Streptomyces coelicolor Htaa domain-containing protein (SCO2271)

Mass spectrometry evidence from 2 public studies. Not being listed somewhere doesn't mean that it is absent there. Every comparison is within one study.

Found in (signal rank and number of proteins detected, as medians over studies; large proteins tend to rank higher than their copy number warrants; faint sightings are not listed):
* cultured cells: rank 770 of 1900 (2 studies, 420 to 1100)

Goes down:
* Streptomyces coelicolor colonies grown on SFM agar; strain 2H1I vs wild type: 1.7× (n=3)
* Streptomyces coelicolor colonies grown on SFM agar; strain 9H1A vs wild type: 2.9× (n=3)